**punA Purine nucleoside phosphorylase 1 in Bacillus subtilis**

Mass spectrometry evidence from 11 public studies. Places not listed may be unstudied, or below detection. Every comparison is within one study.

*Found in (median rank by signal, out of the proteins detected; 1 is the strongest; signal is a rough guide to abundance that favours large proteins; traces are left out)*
cultured cells	rank 220 of 1700 (7 studies, 160 to 610)
spores and germinating cells	rank 280 of 1500 (1 study)
spores	rank 270 of 1300 (1 study)
pellicle biofilm	rank 550 of 2500 (1 study)

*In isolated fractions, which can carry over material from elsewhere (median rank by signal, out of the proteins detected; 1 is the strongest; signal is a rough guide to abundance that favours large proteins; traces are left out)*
cultured cells, soluble fraction	rank 81 of 1700 (1 study)
cultured cells, cytosol	rank 200 of 800 (1 study)

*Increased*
Bacillus subtilis PY79 wild-type cells | 3% ethanol (60 min) vs untreated | 2.3× (n=3)
Bacillus subtilis PY79 cells with clean deletion of rsbRA-rsbS and all other stressosome components | 3% ethanol (60 min) vs untreated, in stressosome deletion strain | 1.9× (n=3)
Bacillus subtilis PY79 cells with stop codons in rsbRA and rsbS and deletion of other stressosome components | 3% ethanol (60 min) vs untreated, in rsbRA/rsbS stop-codon strain | 1.6× (n=3)
Bacillus subtilis cultures grown in LB medium at 37 °C | 15 min at 54 °C vs before heat shock, wild type | 1.6× (n=3)
Bacillus subtilis cultures grown in LB medium at 37 °C | 30 min at 54 °C vs before heat shock, wild type | 2× (n=3)
Bacillus subtilis cultures grown in LB medium at 37 °C | 60 min at 54 °C vs before heat shock, wild type | 1.6× (n=3)
Bacillus subtilis cultures grown in LB medium at 37 °C | 30 min at 54 °C vs before heat shock, ymcA deletion | 1.9× (n=3)
Bacillus subtilis cultures grown in LB medium at 37 °C | 60 min at 54 °C vs before heat shock, ymcA deletion | 1.9× (n=3)
Bacillus subtilis 168 cells grown in LB | transition phase vs late exponential phase, (p)ppGpp0 ymcA double mutant | 1.7× (n=4)